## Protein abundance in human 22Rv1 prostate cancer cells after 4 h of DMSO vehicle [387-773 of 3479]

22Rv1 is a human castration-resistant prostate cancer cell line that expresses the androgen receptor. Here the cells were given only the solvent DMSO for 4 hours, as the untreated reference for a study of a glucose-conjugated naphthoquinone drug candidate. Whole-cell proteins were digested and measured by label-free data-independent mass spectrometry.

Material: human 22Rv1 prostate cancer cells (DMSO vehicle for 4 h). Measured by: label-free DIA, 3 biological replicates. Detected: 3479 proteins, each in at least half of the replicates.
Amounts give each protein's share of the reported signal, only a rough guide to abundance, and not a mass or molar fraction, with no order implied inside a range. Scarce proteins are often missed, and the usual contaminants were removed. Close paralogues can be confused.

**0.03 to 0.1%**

• ABHD11
• ACIN1
• ACOT2/ACOT1
• ACP1
• ACTR3
• ACY1
• ADAR
• AHNAK
• AIFM1
• AK4
• AKR7A2
• ALDH3A2
• ALDH9A1
• ALDOC
• ANP32E
• ANXA4
• ANXA5
• APEH
• API5
• ATP2A2
• ATP5IF1
• ATXN2L
• BAX
• BUD23
• CALU
• CAPZB
• CAT
• CCAR1
• CD2AP
• CD2BP2
• CDC5L
• CHRAC1
• CHTOP
• CKM
• CLIC1
• CLPP
• CLTA
• CLU
• CNPY2
• COPA
• COPG1
• COPS8
• COX6C
• CPSF6
• CPT1A
• CSRP1
• CSTF2
• CTNNA1
• CTNNA2/CTNNA1
• CTNNB1
• CTPS1
• DARS1
• DAZAP1
• DDAH1
• DDT
• DDX1
• DDX39B
• DHFR
• DHX15
• DLAT
• DNAJA3
• DPP7
• DPYSL3
• DYNC1H1
• EIF2A
• EIF3A
• EIF3E
• EIF3I
• EIF4A1
• EIF4H
• EPDR1
• ESD
• ETFA
• FAM120A
• FARSA
• FEN1
• FLNB
• FUBP3
• GAA
• GCN1
• GLO1
• GNB2
• GOT1
• GOT2
• GTPBP4
• HCFC1
• HDGF
• HK1
• HMGB2
• HNRNPAB
• HNRNPD
• HNRNPH2
• HSPA1A/HSPA1B
• HSPA4
• IARS2
• IMMT
• ISYNA1
• JPT1
• JPT2
• LETM1
• LIMA1
• LMAN1
• LONP1
• LRRC47
• LSM4
• LUC7L/LUC7L2
• MAGEA4
• MAGOH/MAGOHB
• MCCC2
• MCM4
• MCM6
• MCM7
• MIA3
• MORF4L2
• MRPL17
• MRPL19
• MRPL39
• MRPL41
• MRPS28
• MTCH2
• MYO6
• NAXE
• NDUFB4
• NDUFB6
• NIPSNAP2
• NPM3
• NUDC
• NUP107
• NUP210
• NUP93
• P4HA1
• PABPC1
• PABPN1
• PAFAH1B3
• PAK1/PAK2
• PCBP2
• PCK2
• PDCD5
• PLS3
• PMPCB
• PNPT1
• POLR1C
• POLR1D
• POLR2E
• PPM1G
• PPP2CA
• PRDX5
• PRKAR2A
• PSMC4
• PSMD1
• PSMD2
• PSMD7
• PSMD9
• PTBP1
• PYM1
• RAB10
• RAB13
• RALY
• RBM8A
• RHOA
• RNH1
• RNPEP
• RPL11
• RPL14
• RPL15
• RPL18
• RPL19
• RPL22L1
• RPL23
• RPL30
• RPS23
• RPS3
• SAFB
• SARS1
• SDHA
• SET
• SF3B5
• SH3GL1
• SLC25A13
• SMC1A
• SNRNP200
• SNRPA
• SNRPE
• SNW1
• SPCS2
• SRRT
• SRSF10
• SSR4
• STIP1
• SUB1
• TALDO1
• TARDBP
• TCEA1
• TCOF1
• TCP1
• TECR
• TFG
• TLN1
• TMED5
• TMX1
• TOMM22
• TOP1
• TRA2A
• TRAP1
• TRMT112
• TSFM
• TUBB6
• TXN2
• TXNDC17
• TXNDC5
• TXNL1
• U2AF1
• UBE2I
• UCK2
• UQCRH
• UQCRQ
• USP39
• USP5
• VDAC1
• WBP11

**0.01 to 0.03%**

• ACADVL
• ACTN1
• AFG3L2
• AIMP2
• ALDH6A1
• ANXA2
• ANXA7
• APRT
• ARCN1
• ATAD3B/ATAD3A
• ATP6V1E1
• ATXN2
• BDH1
• CAPZA1
• CCT4
• CDC42
• CDC73
• CDV3
• CHLSN
• CHMP2A
• CHMP4B
• CLNS1A
• CNDP2
• CORO1C
• CSDE1
• CTSD
• DDX23
• DDX42
• DDX56
• DEK
• DERPC
• DHRS4L1/DHRS4
• DHX30
• DNAJA1
• DNASE2
• DSG2
• DTYMK
• EIF2S1
• EIF2S2
• EIF3D
• EIF3F
• EIF5
• EMC7
• ENO2
• EPS8L2
• EWSR1
• EZR
• FDFT1
• FKBP1A
• FTSJ3
• FUS
• GALNT7
• GDI1/GDI2
• GFPT1
• GMPPB
• GNG12
• GSS
• GSTO1
• GUK1
• H1-10
• HDLBP
• HEXB
• HIBADH
• HINT2
• HMGB1
• HNRNPDL
• HSD17B4
• HSDL2
• HSPA4L
• HYPK
• IDH3B
• IK
• ILKAP
• IMP3
• IQSEC2
• IRGQ
• KGD4
• KLC2
• LARP4
• LARS1
• LGALS1
• LRPPRC
• LSM7
• LYRM7
• MAPK1
• MCM2
• MCM3
• MCM5
• MDC1
• MRPL11
• MRPL13
• MRPL23
• MRPL45
• MYL6
• NANS
• NAPA
• NCOA5
• NDUFA2
• NDUFB10
• NDUFS1
• NHERF2
• NOP2
• NOP58
• NUP153
• NUP35
• NUTF2
• OXCT1
• PBK
• PCNP
• PDAP1
• PDE12
• PFN2
• PMPCA
• PMVK
• PNN
• PPA2
• PPIL1
• PPP1R7
• PRPF38A
• PSMA1
• PSMA4
• PSMB1
• PSMB2
• PSMC2
• PSME2
• RAB1B
• RAB21
• RAC3/RAC1
• RAN
• RAP1B/RAP1A
• RBM4B/RBM4
• RBMX
• RCC2
• RDH13
• RFC4
• RPL10A
• RPL23A
• RPL36
• RPS13
• SART3
• SF3A1
• SLAIN2
• SLC1A5
• SLC27A3
• SNRPD2
• SNX2
• SOD1
• SRSF11
• SRSF2
• SSRP1
• STRAP
• SUCLG1
• SUPT16H
• TMPO
• TPD52L2
• TRUB1
• TUBB2A/TUBB2B
• TXNRD2
• U2AF2
• USP14
• VBP1
• VPS4A
• WDR18
• WRNIP1
• YAP1
• YWHAG
• ZFP91